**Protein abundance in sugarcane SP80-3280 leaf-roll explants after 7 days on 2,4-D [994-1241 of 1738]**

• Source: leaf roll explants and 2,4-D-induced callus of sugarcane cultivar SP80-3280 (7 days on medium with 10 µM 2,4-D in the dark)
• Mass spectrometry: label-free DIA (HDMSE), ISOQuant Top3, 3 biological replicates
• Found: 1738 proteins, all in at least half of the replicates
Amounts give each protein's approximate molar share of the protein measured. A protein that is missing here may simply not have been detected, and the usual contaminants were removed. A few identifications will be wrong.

• Sspon.02G0027750-1A (heat shock protein 90-6, mitochondrial) [0.027%]
• Sspon.03G0015230-1A (UDP-glucuronic acid decarboxylase 4) [0.027%]
• Sspon.04G0013260-2B (plasma membrane-associated cation-binding protein 1) [0.027%]
• Sspon.04G0011260-1A (acetyl-coenzyme A synthetase, chloroplastic/glyoxysomal) [0.027%]
• Sspon.04G0014970-2B (dihydrolipoyllysine-residue acetyltransferase component 3 of pyruvate dehydrogenase complex, mitochondrial-like) [0.026%]
• Sspon.01G0036080-2D (probable methionine--tRNA ligase) [0.026%]
• Sspon.01G0000160-1A (quinone oxidoreductase-like) [0.026%]
• Sspon.02G0047490-2D (ruvB-like 2) [0.026%]
• Sspon.03G0014720-1P (protein disulfide isomerase-like 2-1) [0.026%]
• Sspon.07G0027060-1B (protein transport protein Sec61 subunit beta-like) [0.026%]
• Sspon.01G0047810-2D (probable acylpyruvase FAHD2, mitochondrial isoform X2) [0.026%]
• Sspon.01G0040060-2C (60S ribosomal protein L37) [0.026%]
• Sspon.01G0052010-1P (heat shock cognate 70 kDa protein-like) [0.026%]
• Sspon.06G0007940-1A (transmembrane 9 superfamily member 9) [0.026%]
• Sspon.04G0009650-1A (prohibitin-3, mitochondrial-like) [0.026%]
• Sspon.04G0014420-1A (peroxidase 70-like) [0.026%]
• Sspon.06G0011250-1A (tyrosyl-tRNA synthetase) [0.026%]
• Sspon.02G0018440-1A (Calcium-dependent lipid-binding (CaLB domain) family protein) [0.026%]
• Sspon.01G0025300-1A (hemiasterlin resistant protein 1-like) [0.026%]
• Sspon.01G0048160-3P (40S ribosomal protein S23) [0.026%]
• Sspon.02G0025080-2B (TPR domain containing protein) [0.026%]
• Sspon.01G0004590-1A (eukaryotic translation initiation factor 3 subunit K) [0.026%]
• Sspon.03G0031530-2D (glycylpeptide N-tetradecanoyltransferase 1) [0.026%]
• Sspon.03G0039930-1P (histone H2B.11) [0.026%]
• Sspon.05G0016310-1A (xylanase inhibitor protein 1-like) [0.026%]
• Sspon.05G0020400-1P (alpha-L-arabinofuranosidase 1) [0.026%]
• Sspon.03G0012320-1A (Probable V-type proton ATPase subunit d) [0.026%]
• Sspon.04G0018980-1A (Probable ATP synthase 24 kDa subunit, mitochondrial) [0.026%]
• Sspon.01G0002150-1P (putative aconitate hydratase, cytoplasmic) [0.026%]
• Sspon.07G0000200-1A (V-type proton ATPase subunit C) [0.026%]
• Sspon.02G0052850-1C (patatin-like protein 1) [0.025%]
• Sspon.08G0007220-1A (T-complex protein 1 subunit epsilon-like) [0.025%]
• Sspon.07G0012320-1A (phospholipase A1-II 7-like) [0.025%]
• Sspon.05G0021990-1B (glutamine synthetase, chloroplastic) [0.025%]
• Sspon.01G0051840-1P (oxysterol-binding protein-related protein 3A-like) [0.025%]
• Sspon.07G0012250-2B (Arginine--tRNA ligase chloroplastic/mitochondrial) [0.025%]
• Sspon.03G0008460-1A (threonine synthase, chloroplastic-like) [0.025%]
• Sspon.04G0016860-1A (ubiquitin fusion degradation protein 1 homolog) [0.025%]
• Sspon.04G0015680-1A (DNA damage-inducible protein 1) [0.025%]
• Sspon.06G0016530-1P (DEAD-box ATP-dependent RNA helicase 52C) [0.025%]
• Sspon.04G0029160-2C (Spliceosome-associated protein 130 A-like) [0.025%]
• Sspon.06G0002420-3C (ras-related protein RABA5c-like) [0.025%]
• Sspon.03G0020430-4D (triosephosphate isomerase, cytosolic) [0.025%]
• Sspon.07G0005770-1A (DNA replication licensing factor MCM3 homolog 2) [0.025%]
• Sspon.03G0033870-1B (shikimate biosynthesis protein aroDE) [0.025%]
• Sspon.05G0030670-1B (macrophage migration inhibitory factor homolog isoform X1) [0.025%]
• Sspon.03G0010960-1A (protein SGT1 homolog) [0.025%]
• Sspon.04G0013020-2B (peroxisomal fatty acid beta-oxidation multifunctional protein) [0.025%]
• Sspon.05G0039820-1D (ribose-5-phosphate isomerase) [0.025%]
• Sspon.01G0004730-1A (aspartyl protease 25) [0.024%]
• Sspon.01G0006300-2B (glucan endo-1,3-beta-glucosidase 3) [0.024%]
• Sspon.03G0016220-1A (gamma carbonic anhydrase 1, mitochondrial) [0.024%]
• Sspon.05G0011220-1A (protein disulfide isomerase-like 5-2) [0.024%]
• Sspon.04G0005660-2B (TOM1-like protein 1) [0.024%]
• Sspon.04G0004330-3D (aldehyde dehydrogenase2) [0.024%]
• Sspon.05G0029850-1B (ribulose bisphosphate carboxylase small chain, chloroplastic) [0.024%]
• Sspon.03G0019530-2B (alpha-xylosidase 1-like) [0.024%]
• Sspon.07G0020330-1A (phosphoribosylamine--glycine ligase-like isoform X1) [0.024%]
• Sspon.02G0037150-2C (Alanine--tRNA ligase) [0.024%]
• Sspon.02G0013930-1A (heat shock 70 kDa protein, mitochondrial) [0.024%]
• Sspon.02G0007660-2C (Serine carboxypeptidase-like) [0.024%]
• Sspon.07G0007120-2B (polypyrimidine tract-binding protein homolog 3) [0.024%]
• Sspon.04G0008880-1P (glucose-6-phosphate 1-dehydrogenase, cytoplasmic isoform-like) [0.024%]
• Sspon.01G0049240-1B (protein STRICTOSIDINE SYNTHASE-LIKE 3) [0.024%]
• Sspon.04G0002700-1A (importin subunit beta-1) [0.024%]
• Sspon.02G0032530-3D [0.024%]
• Sspon.03G0019550-1A (Bowman-Birk type wound-induced proteinase inhibitor WIP1-like) [0.024%]
• Sspon.05G0007380-1A (Grx_C2.2 - glutaredoxin subgroup I) [0.024%]
• Sspon.05G0013180-1A (eukaryotic translation initiation factor 3 subunit H) [0.024%]
• Sspon.06G0010370-1A (adenylate kinase 4) [0.024%]
• Sspon.06G0013250-1A (GroES-like zinc-binding alcohol dehydrogenase family protein) [0.024%]
• Sspon.01G0001800-1A (NADH dehydrogenase [ubiquinone] 1 beta subcomplex subunit 7) [0.024%]
• Sspon.01G0044460-3D (cytochrome b5) [0.024%]
• Sspon.04G0010990-2B (glyoxylate/succinic semialdehyde reductase 1) [0.024%]
• Sspon.01G0030520-1P (Serine/threonine-protein phosphatase PP2A-2 catalytic subunit) [0.024%]
• Sspon.01G0009320-1P (Fanconi anemia group I protein homolog) [0.024%]
• Sspon.01G0019380-1A (NADPH-dependent aldehyde reductase-like protein, chloroplastic) [0.024%]
• Sspon.02G0017960-1A (superoxide dismutase) [0.024%]
• Sspon.07G0020680-3C (2-alkenal reductase (NADP(+)-dependent)-like) [0.023%]
• Sspon.04G0010070-4D (gibberellin receptor GID1L2) [0.023%]
• Sspon.01G0000250-1A (cortical cell-delineating protein precursor) [0.023%]
• Sspon.04G0018380-1A (phosphatase 2C 59) [0.023%]
• Sspon.06G0011180-1A (Aldolase superfamily protein) [0.023%]
• Sspon.05G0018690-1A (Abscisic stress ripening protein) [0.023%]
• Sspon.02G0018050-1A (dolichyl-diphosphooligosaccharide--protein glycosyltransferase 48 kDa subunit) [0.023%]
• Sspon.05G0010590-1A (probable signal peptidase complex subunit 2) [0.023%]
• Sspon.03G0017410-2B (H/ACA ribonucleoprotein complex subunit 4) [0.023%]
• Sspon.07G0003140-3D (chaperonin CPN60-like 2, mitochondrial) [0.023%]
• Sspon.07G0016560-1A (stem-specific protein TSJT1-like) [0.023%]
• Sspon.01G0009220-2P (peroxidase 2) [0.023%]
• Sspon.03G0036410-2C (monothiol glutaredoxin-S4, mitochondrial) [0.023%]
• Sspon.07G0013110-1A (glutathione S-transferase 4-like) [0.023%]
• Sspon.02G0021520-1A (SEC13-related protein isoform X3) [0.023%]
• Sspon.02G0008020-1P (SUMO-activating enzyme subunit 2) [0.023%]
• Sspon.04G0013260-1A (plasma membrane-associated cation-binding protein 1) [0.023%]
• Sspon.04G0017360-1A (glyceraldehyde-3-phosphate dehydrogenase, cytosolic) [0.023%]
• Sspon.06G0011470-1A (Monodehydroascorbate reductase 5, chlorplastic-like) [0.023%]
• Sspon.02G0015690-1A (enolase 1, chloroplastic) [0.023%]
• Sspon.07G0005360-1A (60S ribosomal protein L30) [0.023%]
• Sspon.02G0018120-2B (DNA-directed RNA polymerases II, IV and V subunit 3) [0.023%]
• Sspon.02G0007660-1A (Serine carboxypeptidase-like) [0.023%]
• Sspon.07G0028890-1B (stem-specific protein TSJT1-like) [0.023%]
• Sspon.01G0051580-1C (17.9 kDa class I heat shock protein-like) [0.023%]
• Sspon.07G0025210-1B (ER membrane protein complex subunit 1) [0.023%]
• Sspon.06G0015890-1A (putative H/ACA ribonucleoprotein complex subunit 1-like protein 1) [0.023%]
• Sspon.03G0027260-1P (6-phosphogluconate dehydrogenase, decarboxylating 1) [0.023%]
• Sspon.07G0030850-1C (soluble inorganic pyrophosphatase-like) [0.023%]
• Sspon.03G0007740-1A (mitochondrial outer membrane protein porin 4-like) [0.023%]
• Sspon.04G0020720-2B (lysine-specific demethylase JMJ25-like) [0.022%]
• Sspon.04G0007720-3C (ATP-dependent Clp protease proteolytic subunit-like) [0.022%]
• Sspon.05G0025240-2C (ras-related protein Rab-2-B) [0.022%]
• Sspon.02G0022190-1A (nitrile-specifier protein 5) [0.022%]
• Sspon.01G0004120-1A (Transcription factor ILI3) [0.022%]
• Sspon.08G0022510-1T (3-oxoacyl-[acyl-carrier-protein] synthase I, chloroplastic) [0.022%]
• Sspon.05G0012560-3C (Dihydrolipoyllysine-residue succinyltransferase component of 2-oxoglutarate dehydrogenase complex) [0.022%]
• Sspon.05G0002010-1A (putative glucose-6-phosphate 1-epimerase) [0.022%]
• Sspon.03G0038400-1C (cytochrome b5) [0.022%]
• Sspon.01G0036530-1P (ABC transporter E family member 2) [0.022%]
• Sspon.02G0011030-2B (peptidyl-prolyl cis-trans isomerase FKBP15-1-like) [0.022%]
• Sspon.04G0011390-2B (cytochrome b-c1 complex subunit Rieske, mitochondrial-like) [0.022%]
• Sspon.07G0006270-1A (probable mediator of RNA polymerase II transcription subunit 37c) [0.022%]
• Sspon.03G0013240-2B (PITH domain-containing protein 1) [0.022%]
• Sspon.06G0008240-1A (ADP-ribosylation factor 3) [0.022%]
• Sspon.06G0005440-1A (D-3-phosphoglycerate dehydrogenase 2, chloroplastic) [0.022%]
• Sspon.01G0013800-1P (glutathione transferase14) [0.022%]
• Sspon.05G0022720-2D (sm-like protein LSM7) [0.022%]
• Sspon.03G0024960-3D (Geranylgeranyl transferase type-2 subunit alpha 1) [0.022%]
• Sspon.07G0018610-1A (glycine dehydrogenase (decarboxylating), mitochondrial-like) [0.022%]
• Sspon.01G0031750-1A (galactokinase) [0.022%]
• Sspon.07G0012310-1A (cysteine-rich repeat secretory protein 55) [0.022%]
• Sspon.01G0000030-3C (beta-expansin 7) [0.022%]
• Sspon.03G0013410-2B (ubiquitin carboxyl-terminal hydrolase 6) [0.022%]
• Sspon.07G0010060-2B (ran-binding protein 1) [0.022%]
• Sspon.05G0001970-3D (Plasma membrane ATPase) [0.022%]
• Sspon.04G0025250-1B (glutathionine S-transferase) [0.022%]
• Sspon.07G0024870-1B (phosphoribosylformylglycinamidine cyclo-ligase, chloroplastic/mitochondrial) [0.022%]
• Sspon.01G0039980-3P (phospho-2-dehydro-3-deoxyheptonate aldolase 2, chloroplastic) [0.022%]
• Sspon.01G0009280-1A (fumarate hydratase 1, mitochondrial-like) [0.021%]
• Sspon.03G0022020-2P (Ubiquitin carboxyl-terminal hydrolase 14-like) [0.021%]
• Sspon.01G0012400-1A (protein LRP16) [0.021%]
• Sspon.06G0019170-1A (sm-like protein LSM2) [0.021%]
• Sspon.03G0008560-2B (DNA repair helicase XPB1) [0.021%]
• Sspon.02G0028120-1A (tryptophan--tRNA ligase, cytoplasmic) [0.021%]
• Sspon.02G0021670-4D (ricin-like) [0.021%]
• Sspon.07G0006650-1A (universal stress protein PHOS32-like) [0.021%]
• Sspon.05G0012790-4D (2-oxoglutarate dehydrogenase, mitochondrial-like) [0.021%]
• Sspon.03G0007570-1A (NADH-quinone oxidoreductase subunit B 1-like) [0.021%]
• Sspon.06G0023760-2C (Nicalin precursor) [0.021%]
• Sspon.05G0030020-3D (stem-specific protein TSJT1-like) [0.021%]
• Sspon.01G0006700-1A (Protein TOPLESS) [0.021%]
• Sspon.05G0013680-1A (Glucose-6-phosphate 1-dehydrogenase 2, chloroplastic) [0.021%]
• Sspon.08G0012040-2B (lysM domain-containing GPI-anchored protein LYP6-like) [0.021%]
• Sspon.02G0011850-1P (ATP phosphoribosyltransferase, chloroplastic-like) [0.021%]
• Sspon.01G0022000-1A (Peroxidase 56) [0.021%]
• Sspon.01G0032460-1A (Late embryogenesis abundant protein group 2) [0.021%]
• Sspon.04G0033170-1C (Apoptosis inhibitor 5-like protein API5) [0.021%]
• Sspon.06G0008490-1A (putative glucose-6-phosphate 1-epimerase) [0.021%]
• Sspon.07G0022370-1T (60S ribosomal protein L24) [0.021%]
• Sspon.06G0022950-1T (26S proteasome non-ATPase regulatory subunit 1 homolog A) [0.021%]
• Sspon.06G0014980-3C (probable xyloglucan endotransglucosylase/hydrolase) [0.021%]
• Sspon.01G0009130-1A (5-pentadecatrienyl resorcinol O-methyltransferase) [0.021%]
• Sspon.01G0048640-1B (40S ribosomal protein S18) [0.021%]
• Sspon.05G0006450-1A (unnamed protein product) [0.021%]
• Sspon.06G0020440-1B (RNA-binding protein 1-like) [0.021%]
• Sspon.07G0011920-2B (NADH dehydrogenase [ubiquinone] 1 alpha subcomplex subunit 2) [0.021%]
• Sspon.02G0028590-1A (DNA replication licensing factor MCM7) [0.021%]
• Sspon.08G0007100-2P (V-type proton ATPase subunit B 2-like) [0.02%]
• Sspon.02G0001850-1A (Aspartyl protease 25) [0.02%]
• Sspon.05G0013780-1A (acetyl-CoA carboxylase 2 isoform X1) [0.02%]
• Sspon.03G0011920-1A (stress-response A/B barrel domain-containing protein HS1) [0.02%]
• Sspon.06G0006040-3C (dihydrolipoyllysine-residue acetyltransferase component 4 of pyruvate dehydrogenase complex, chloroplastic) [0.02%]
• Sspon.05G0011080-3C (ultraviolet-B receptor UVR8) [0.02%]
• Sspon.07G0010760-1A (DNA replication licensing factor MCM6) [0.02%]
• Sspon.04G0010730-3C (pectinesterase inhibitor 8) [0.02%]
• Sspon.01G0051030-1P (omega-amidase, chloroplastic) [0.02%]
• Sspon.04G0002160-1T (UMP-CMP kinase 4) [0.02%]
• Sspon.01G0008190-1A (argininosuccinate lyase, chloroplastic) [0.02%]
• Sspon.01G0038980-1B (RNA-binding (RRM/RBD/RNP motifs) family protein) [0.02%]
• Sspon.01G0026980-1A (probable phosphoribosylformylglycinamidine synthase, chloroplastic/mitochondrial) [0.02%]
• Sspon.06G0014050-2B (DNA replication licensing factor MCM2) [0.02%]
• Sspon.02G0011530-1P (AT-hook motif nuclear-localized protein 10) [0.02%]
• Sspon.01G0011390-4D (Cytochrome c oxidase subunit 6b-1) [0.02%]
• Sspon.04G0006840-1T (14 kDa proline-rich protein DC2.15-like) [0.02%]
• Sspon.07G0000260-3C (eukaryotic translation initiation factor 2 (eIF-2) family protein) [0.02%]
• Sspon.01G0012730-1A (probable indole-3-acetic acid-amido synthetase GH3.8) [0.02%]
• Sspon.06G0013080-2B (KH domain-containing protein) [0.02%]
• Sspon.01G0010500-4P (peroxidase 2-like) [0.02%]
• Sspon.03G0028120-1B (stearoyl-[acyl-carrier-protein] 9-desaturase 2, chloroplastic) [0.02%]
• Sspon.07G0012490-3D (dihydrolipoyl dehydrogenase 1, chloroplastic) [0.02%]
• Sspon.04G0004750-2B (aspartyl protease family protein At5g10770-like) [0.02%]
• Sspon.05G0010080-3C (PLAT domain-containing protein 3-like) [0.02%]
• Sspon.01G0027500-1A (cyclase-associated protein 1) [0.02%]
• Sspon.03G0017910-1P (cysteine synthase-like) [0.02%]
• Sspon.01G0041380-1B (3-hydroxyisobutyryl-CoA hydrolase 1-like) [0.02%]
• Sspon.08G0009050-1A (ADP,ATP carrier protein, mitochondrial) [0.02%]
• Sspon.05G0033320-1C (chaperone protein ClpC1, chloroplastic) [0.019%]
• Sspon.01G0023480-3D (probable N-acetyl-gamma-glutamyl-phosphate reductase, chloroplastic isoform X1) [0.019%]
• Sspon.03G0031200-1B (trehalose-6-phosphate synthase15) [0.019%]
• Sspon.04G0033060-1C (prefoldin subunit 1) [0.019%]
• Sspon.04G0018470-1A (eukaryotic initiation factor 4A) [0.019%]
• Sspon.01G0049430-2D (Casein kinase II subunit alpha-2) [0.019%]
• Sspon.02G0006000-1A (isopentenyl-diphosphate Delta-isomerase I) [0.019%]
• Sspon.01G0047980-1B (ras-related protein Rab11C) [0.019%]
• Sspon.06G0014320-1A (SUMO-activating enzyme subunit 1A) [0.019%]
• Sspon.02G0005820-2C (probable proteasome inhibitor) [0.019%]
• Sspon.01G0025930-3C (beta-glucosidase 7) [0.019%]
• Sspon.04G0008600-1A (acetolactate synthase small subunit 2, chloroplastic) [0.019%]
• Sspon.06G0021350-1B (glutamate decarboxylase-like isoform X1) [0.019%]
• Sspon.02G0037480-1B (formate--tetrahydrofolate ligase) [0.019%]
• Sspon.04G0000980-1P (cinnamoyl-CoA reductase 1) [0.019%]
• Sspon.05G0014950-2B (Pyruvate dehydrogenase E1 component subunit alpha-3, chloroplastic) [0.019%]
• Sspon.03G0012740-1A (elongation factor Ts, mitochondrial) [0.019%]
• Sspon.04G0021150-1A (SKP1-like protein 1) [0.019%]
• Sspon.01G0022790-2B (DEK domain-containing chromatin associated protein) [0.019%]
• Sspon.01G0000970-1A (COP9 signalosome complex subunit 1) [0.019%]
• Sspon.06G0000920-1A (tricin synthase 1) [0.019%]
• Sspon.01G0046850-2C (lipoxygenase4) [0.019%]
• Sspon.04G0002780-1A (presequence protease 1, chloroplastic/mitochondrial) [0.019%]
• Sspon.01G0055130-1C (Serine/threonine protein phosphatase 2A regulatory subunit B''alpha) [0.019%]
• Sspon.04G0007050-2B (Ubiquitin carboxyl-terminal hydrolase 3) [0.019%]
• Sspon.04G0002730-3D (ferredoxin--nitrite reductase, chloroplastic) [0.019%]
• Sspon.01G0047060-1B (heat shock 70 kDa protein BIP2) [0.019%]
• Sspon.04G0021200-1A (Protein disulfide isomerase-like 1-4) [0.019%]
• Sspon.01G0048880-1B (PITH domain-containing protein At3g04780) [0.019%]
• Sspon.01G0019170-1A (nucleolin 2-like) [0.018%]
• Sspon.06G0012920-1A (squamous cell carcinoma antigen recognized by T-cells 3) [0.018%]
• Sspon.01G0026910-2C (exportin-2) [0.018%]
• Sspon.02G0002580-2B (tol-Pal system protein TolB-like) [0.018%]
• Sspon.01G0046680-1B (Alba DNA/RNA-binding protein) [0.018%]
• Sspon.08G0006090-3C (vacuolar protein sorting-associated protein 32 homolog 2-like) [0.018%]
• Sspon.02G0023570-1A (leucine-rich repeat extensin-like protein 4) [0.018%]
• Sspon.01G0008600-1A (14 kDa zinc-binding protein) [0.018%]
• Sspon.05G0015330-1A (rhomboid-like protein 19) [0.018%]
• Sspon.03G0006980-2B (reticulon-like protein B1) [0.018%]
• Sspon.03G0015300-2B (malignant T-cell-amplified sequence 1 homolog) [0.018%]
• Sspon.03G0013340-2B (DEAD-box ATP-dependent RNA helicase 40-like isoform X1) [0.018%]
• Sspon.08G0011450-2B (polyadenylate-binding protein 2) [0.018%]
• Sspon.04G0008040-9P (phenylalanine ammonia-lyase) [0.018%]
• Sspon.04G0012520-1A (cytochrome P450 CYP73A100-like) [0.018%]
• Sspon.01G0014160-1A (expansin-B3) [0.018%]
• Sspon.04G0018430-2B (eukaryotic translation initiation factor 5) [0.018%]
• Sspon.05G0002650-1P (myosin heavy chain, skeletal muscle) [0.018%]
• Sspon.02G0048990-1C (ferredoxin-2, mitochondrial) [0.018%]
• Sspon.01G0006740-1A (40S ribosomal protein S3a) [0.018%]
• Sspon.01G0026830-1A (probable inactive receptor kinase RLK902) [0.018%]
• Sspon.03G0015020-1P (peroxidase 5) [0.018%]
• Sspon.07G0005200-2C (Glutamate-1-semialdehyde 2,1-aminomutase, chloroplastic) [0.018%]
• Sspon.04G0032390-2D (eukaryotic translation initiation factor 2A isoform X1) [0.018%]